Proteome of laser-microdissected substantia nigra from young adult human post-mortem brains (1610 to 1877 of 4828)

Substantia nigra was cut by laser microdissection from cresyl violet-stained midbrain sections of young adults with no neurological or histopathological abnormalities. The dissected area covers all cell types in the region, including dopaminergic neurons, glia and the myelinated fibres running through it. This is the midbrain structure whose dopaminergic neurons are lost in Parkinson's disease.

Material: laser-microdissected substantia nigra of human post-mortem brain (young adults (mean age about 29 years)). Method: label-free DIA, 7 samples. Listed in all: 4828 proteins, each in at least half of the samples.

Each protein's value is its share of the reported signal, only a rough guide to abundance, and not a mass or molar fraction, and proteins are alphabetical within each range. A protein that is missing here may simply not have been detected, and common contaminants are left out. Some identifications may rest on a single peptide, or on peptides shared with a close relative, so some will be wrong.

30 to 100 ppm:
* AASDHPPT L-aminoadipate-semialdehyde dehydrogenase-phosphopantetheinyl transferase
* ABL2 Tyrosine-protein kinase ABL2
* ACBD7 Acyl-CoA-binding domain-containing protein 7
* ACOT8 Acyl-coenzyme A thioesterase 8
* ACTR1B Beta-centractin
* ACYP1 Acylphosphatase-1
* ADAM10 Disintegrin and metalloproteinase domain-containing protein 10
* ADK Adenosine kinase
* AGAP1 Arf-GAP with GTPase, ANK repeat and PH domain-containing protein 1
* AGL Glycogen debranching enzyme
* AHNAK Neuroblast differentiation-associated protein AHNAK
* AKR1C3 Aldo-keto reductase family 1 member C3
* ANK1 Ankyrin-1
* ANKRD13D Ankyrin repeat domain-containing protein 13D
* ANLN Anillin
* AP3S1 AP complex subunit sigma
* APP Amyloid-beta precursor protein
* APPL1 DCC-interacting protein 13-alpha
* ARPC5L Actin-related protein 2/3 complex subunit 5-like protein
* ARPP21 cAMP-regulated phosphoprotein 21
* ATPAF1 ATP synthase mitochondrial F1 complex assembly factor 1
* B4GAT1 Beta-1,4-glucuronyltransferase 1
* BAG3 BAG family molecular chaperone regulator 3
* BDH2 Dehydrogenase/reductase SDR family member 6
* C8orf82 UPF0598 protein C8orf82
* CACNA2D2 Voltage-dependent calcium channel subunit alpha-2/delta-2
* CADM1 Cell adhesion molecule 1
* CARHSP1 Calcium-regulated heat-stable protein 1
* CBARP Voltage-dependent calcium channel beta subunit-associated regulatory protein
* CCDC136 Coiled-coil domain-containing protein 136
* CD200 OX-2 membrane glycoprotein
* CD44 CD44 antigen
* CD99L2 CD99 antigen-like protein 2
* CDH13 Cadherin-13
* CDS2 Phosphatidate cytidylyltransferase 2
* CHCHD6 MICOS complex subunit MIC25
* CHMP5 Charged multivesicular body protein 5
* CHMP6 Charged multivesicular body protein 6
* CLPB Mitochondrial disaggregase
* CLVS2 Clavesin-2
* CMTM5 CKLF-like MARVEL transmembrane domain-containing protein 5
* COQ10A Coenzyme Q-binding protein COQ10 homolog A, mitochondrial
* COQ10B Coenzyme Q-binding protein COQ10 homolog B, mitochondrial
* COQ6 Ubiquinone biosynthesis monooxygenase COQ6, mitochondrial
* CORO7-PAM16 Coronin
* CPNE3 Copine-3
* CPT1A Carnitine O-palmitoyltransferase 1, liver isoform
* CRTC1 CREB-regulated transcription coactivator 1
* CTNNA1 Catenin alpha-1
* CTSZ Cathepsin Z
* CXADR Coxsackievirus and adenovirus receptor
* DBI Acyl-CoA-binding protein
* DBNL Drebrin-like protein
* DDX24 ATP-dependent RNA helicase DDX24
* DIP2C Disco-interacting protein 2 homolog C
* DOCK4 Dedicator of cytokinesis protein 4
* DUT Deoxyuridine 5'-triphosphate nucleotidohydrolase, mitochondrial
* DYNC1I2 Cytoplasmic dynein 1 intermediate chain 2
* EBP 3-beta-hydroxysteroid-Delta(8),Delta(7)-isomerase
* EDF1 Endothelial differentiation-related factor 1
* EEA1 Early endosome antigen 1
* EFHD2 EF-hand domain-containing protein D2
* EIF2B1 Translation initiation factor eIF2B subunit alpha
* EIF3B Eukaryotic translation initiation factor 3 subunit B
* EIF4G2 Eukaryotic translation initiation factor 4 gamma 2
* EMC8 ER membrane protein complex subunit 8
* EMD Emerin
* EML2 Echinoderm microtubule-associated protein-like 2
* EPHX2 Bifunctional epoxide hydrolase 2
* EPS15L1 Epidermal growth factor receptor substrate 15-like 1
* ERGIC1 Endoplasmic reticulum-Golgi intermediate compartment protein 1
* ERMP1 Endoplasmic reticulum metallopeptidase 1
* ERO1A ERO1-like protein alpha
* ESYT2 Extended synaptotagmin-2
* FAM219A Protein FAM219A
* FAM241B Protein FAM241B
* FAU Ubiquitin-like FUBI-ribosomal protein eS30 fusion protein
* FBXL16 F-box/LRR-repeat protein 16
* FIS1 Mitochondrial fission 1 protein
* FKBP1B Peptidyl-prolyl cis-trans isomerase FKBP1B
* FXR2 RNA-binding protein FXR2
* FYN Tyrosine-protein kinase Fyn
* G6PC3 Glucose-6-phosphatase 3
* GAA Lysosomal alpha-glucosidase
* GABARAPL2 Gamma-aminobutyric acid receptor-associated protein-like 2
* GATD3 Glutamine amidotransferase-like class 1 domain-containing protein 3, mitochondrial
* GBE1 1,4-alpha-glucan-branching enzyme
* GK Glycerol kinase
* GLRX5 Glutaredoxin-related protein 5, mitochondrial
* GMPPB Mannose-1-phosphate guanylyltransferase catalytic subunit beta
* GMPR GMP reductase 1
* GNA13 Guanine nucleotide-binding protein subunit alpha-13
* GNG4 Guanine nucleotide-binding protein G(I)/G(S)/G(O) subunit gamma-4
* GPC1 Glypican-1
* GPX1 Glutathione peroxidase 1
* GRIA2 Glutamate receptor 2
* GRIPAP1 GRIP1-associated protein 1
* GSTM1 Glutathione S-transferase Mu 1
* GUCY1B1 Guanylate cyclase soluble subunit beta-1
* GUK1 Guanylate kinase
* HCN2 Potassium/sodium hyperpolarization-activated cyclic nucleotide-gated channel 2
* HDHD3 Haloacid dehalogenase-like hydrolase domain-containing protein 3
* HEBP2 Heme-binding protein 2
* HLA-A HLA class I histocompatibility antigen, A alpha chain
* HMGCL Hydroxymethylglutaryl-CoA lyase, mitochondrial
* HMOX2 Heme oxygenase 2
* HNRNPDL Heterogeneous nuclear ribonucleoprotein D-like
* HNRNPL Heterogeneous nuclear ribonucleoprotein L
* HPX Hemopexin
* IBA57 Iron-sulfur cluster assembly factor IBA57, mitochondrial
* IGKV3-15 Immunoglobulin kappa variable 3-15
* IGKV3-20 Immunoglobulin kappa variable 3-20
* IMPDH2 Inosine-5'-monophosphate dehydrogenase 2
* ISYNA1 Inositol-3-phosphate synthase 1
* JUP Junction plakoglobin
* KARS1 Lysine--tRNA ligase
* KCNA2 Potassium voltage-gated channel subfamily A member 2
* KCTD16 BTB/POZ domain-containing protein KCTD16
* LARS2 Leucine--tRNA ligase, mitochondrial
* LGI3 Leucine-rich repeat LGI family member 3
* LIMK1 LIM domain kinase 1
* LMAN2 Vesicular integral-membrane protein VIP36
* LRCH3 DISP complex protein LRCH3
* LYNX1 Ly-6/neurotoxin-like protein 1
* LYRM4 LYR motif-containing protein 4
* MAP1LC3A Microtubule-associated protein 1 light chain 3 alpha
* MAP1S Microtubule-associated protein 1S
* MAP6D1 MAP6 domain-containing protein 1
* MARK1 Serine/threonine-protein kinase MARK1
* MBLAC2 Acyl-coenzyme A thioesterase MBLAC2
* MFN2 Mitofusin-2
* MICOS13 MICOS complex subunit MIC13
* MLEC Malectin
* MMP24OS Protein MMP24OS
* MOB4 MOB-like protein phocein
* MRPL21 Large ribosomal subunit protein bL21m
* MRPL23 Large ribosomal subunit protein uL23m
* MT-CO3 Cytochrome c oxidase subunit 3
* MTDH Protein LYRIC
* NAA15 N-alpha-acetyltransferase 15, NatA auxiliary subunit
* NAP1L5 Nucleosome assembly protein 1-like 5
* NCS1 Neuronal calcium sensor 1
* NCSTN Nicastrin
* NDEL1 Nuclear distribution protein nudE-like 1
* NDUFA8 NADH dehydrogenase [ubiquinone] 1 alpha subcomplex subunit 8
* NDUFAF3 NADH dehydrogenase [ubiquinone] 1 alpha subcomplex assembly factor 3
* NDUFB1 NADH dehydrogenase [ubiquinone] 1 beta subcomplex subunit 1
* NDUFB3 NADH dehydrogenase [ubiquinone] 1 beta subcomplex subunit 3
* NDUFS8 NADH dehydrogenase [ubiquinone] iron-sulfur protein 8, mitochondrial
* NDUFV3 NADH dehydrogenase [ubiquinone] flavoprotein 3, mitochondrial
* NINJ2 Ninjurin-2
* NME1 Nucleoside diphosphate kinase A
* NPLOC4 Nuclear protein localization protein 4 homolog
* NQO2 Ribosyldihydronicotinamide dehydrogenase [quinone]
* NT5E 5'-nucleotidase
* NUCB1 Nucleobindin-1
* NUDT5 ADP-sugar pyrophosphatase
* NUMBL Numb-like protein
* ORMDL3/ORMDL1 ORM1-like protein 3
* PCBD2 Pterin-4-alpha-carbinolamine dehydratase 2
* PCK2 Phosphoenolpyruvate carboxykinase [GTP], mitochondrial
* PCYOX1L Prenylcysteine oxidase 1-like
* PDIA6 Protein disulfide-isomerase A6
* PEX5 Peroxisomal targeting signal 1 receptor
* PGAM5 Serine/threonine-protein phosphatase PGAM5, mitochondrial
* PIP4P2 Type 2 phosphatidylinositol 4,5-bisphosphate 4-phosphatase
* PLAA Phospholipase A-2-activating protein
* PPA2 Inorganic pyrophosphatase 2, mitochondrial
* PPIL1 Peptidyl-prolyl cis-trans isomerase-like 1
* PRKAA1 5'-AMP-activated protein kinase catalytic subunit alpha-1
* PRNP Major prion protein
* PRPSAP1 Phosphoribosyl pyrophosphate synthase-associated protein 1
* PRR36 Proline-rich protein 36
* PSMC1 26S proteasome regulatory subunit 4
* PSMC4 26S proteasome regulatory subunit 6B
* PSMD7 26S proteasome non-ATPase regulatory subunit 7
* PTCD3 Small ribosomal subunit protein mS39
* PTK2 Focal adhesion kinase 1
* PTPN23 Tyrosine-protein phosphatase non-receptor type 23
* RAB10 Ras-related protein Rab-10
* RAB13 Ras-related protein Rab-13
* RAB23 Ras-related protein Rab-23
* RABGGTA Geranylgeranyl transferase type-2 subunit alpha
* RAP1GAP2 Rap1 GTPase-activating protein 2
* RASAL1 RasGAP-activating-like protein 1
* RBM14 RNA-binding protein 14
* RETREG2 Reticulophagy regulator 2
* ROCK2 Rho-associated protein kinase 2
* RP2 Protein XRP2
* RPL23 Large ribosomal subunit protein uL14
* RPL24 Large ribosomal subunit protein eL24
* RPL35 Large ribosomal subunit protein uL29
* RPLP2 Large ribosomal subunit protein P2
* RPS12 Small ribosomal subunit protein eS12
* RPS17 Small ribosomal subunit protein eS17
* RPS23 Small ribosomal subunit protein uS12
* RPS28 Small ribosomal subunit protein eS28
* RPS6KA2 Ribosomal protein S6 kinase
* RUSF1 RUS family member 1
* RYR2 Ryanodine receptor 2
* SBDS Ribosome maturation protein SBDS
* SCAMP3 Secretory carrier-associated membrane protein 3
* SCN3B Sodium channel regulatory subunit beta-3
* SCN4B Sodium channel regulatory subunit beta-4
* SCP2 Sterol carrier protein 2
* SCYL1 N-terminal kinase-like protein
* SDR39U1 Epimerase family protein SDR39U1
* SEC23A Protein transport protein Sec23A
* SERPINA3 Alpha-1-antichymotrypsin
* SIRT5 NAD-dependent protein deacylase sirtuin-5, mitochondrial
* SLC22A23 Solute carrier family 22 member 23
* SLC25A13 Electrogenic aspartate/glutamate antiporter SLC25A13, mitochondrial
* SLC25A46 Mitochondrial outer membrane protein SLC25A46
* SLC6A3 Sodium-dependent dopamine transporter
* SMARCB1 SWI/SNF-related matrix-associated actin-dependent regulator of chromatin subfamily B member 1
* SNAP29 Synaptosomal-associated protein 29
* SNRNP70 U1 small nuclear ribonucleoprotein 70 kDa
* SNRPD3 Small nuclear ribonucleoprotein Sm D3
* SNX1 Sorting nexin-1
* SNX5 Sorting nexin-5
* SPART Spartin
* SRC Proto-oncogene tyrosine-protein kinase Src
* SRPK2 SRSF protein kinase 2
* SRSF7 Serine/arginine-rich splicing factor 7
* SSR1 Translocon-associated protein subunit alpha
* STOML2 Stomatin-like protein 2, mitochondrial
* STT3B Dolichyl-diphosphooligosaccharide--protein glycosyltransferase subunit STT3B
* STXBP3 Syntaxin-binding protein 3
* SULT4A1 Sulfotransferase 4A1
* SUOX Sulfite oxidase, mitochondrial
* SYAP1 Synapse-associated protein 1
* TAF10 Transcription initiation factor TFIID subunit 10
* TAMM41 Phosphatidate cytidylyltransferase, mitochondrial
* TARDBP TAR DNA-binding protein 43
* TBC1D17 TBC1 domain family member 17
* TBCC Tubulin-specific chaperone C
* TESC Calcineurin B homologous protein 3
* THEM6 Protein THEM6
* TIMM44 Mitochondrial import inner membrane translocase subunit TIM44
* TIMM9 Mitochondrial import inner membrane translocase subunit Tim9
* TMEM126A Transmembrane protein 126A
* TMPO Lamina-associated polypeptide 2, isoform alpha
* TNPO1 Transportin-1
* TNS1 Tensin-1
* TOMM20 Mitochondrial import receptor subunit TOM20 homolog
* TOMM40 Mitochondrial import receptor subunit TOM40 homolog
* TRAPPC2L Trafficking protein particle complex subunit 2-like protein
* TSC22D3 TSC22 domain family protein 3
* TUSC2 Tumor suppressor candidate 2
* UBE2K Ubiquitin-conjugating enzyme E2 K
* UBE2L3 Ubiquitin-conjugating enzyme E2 L3
* UBL3 Ubiquitin-like protein 3
* UBQLN2 Ubiquilin-2
* UFC1 Ubiquitin-fold modifier-conjugating enzyme 1
* UFD1 Ubiquitin recognition factor in ER-associated degradation protein 1
* UGGT1 UDP-glucose:glycoprotein glucosyltransferase 1
* UNC13A Protein unc-13 homolog A
* USP9X Ubiquitin carboxyl-terminal hydrolase 9X
* VPS11 Vacuolar protein sorting-associated protein 11 homolog
* VPS4A Vacuolar protein sorting-associated protein 4A
* VPS4B Vacuolar protein sorting-associated protein 4B
* VPS53 Vacuolar protein sorting-associated protein 53 homolog
* WDR44 WD repeat-containing protein 44
* WFS1 Wolframin
* XRCC5 X-ray repair cross-complementing protein 5
* YKT6 Synaptobrevin homolog YKT6
* YOD1 Ubiquitin thioesterase OTU1
* ZDHHC20 Palmitoyltransferase ZDHHC20